## VAT1L (PKS_ER domain-containing protein), Gallus gallus

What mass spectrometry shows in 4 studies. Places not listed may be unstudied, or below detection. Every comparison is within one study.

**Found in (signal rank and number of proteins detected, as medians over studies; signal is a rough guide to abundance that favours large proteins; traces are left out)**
• midbrain; #690 of 5800 (1 study)
• brain; #960 of 6300 (1 study)
• embryonic fibroblasts; #1100 of 2300 (1 study)

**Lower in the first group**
• chondrogenic micromass cultures from chicken embryonic limb bud chondroprogenitor cells | day 15 vs day 1 of chondrogenic culture | 1.7-fold (n=3)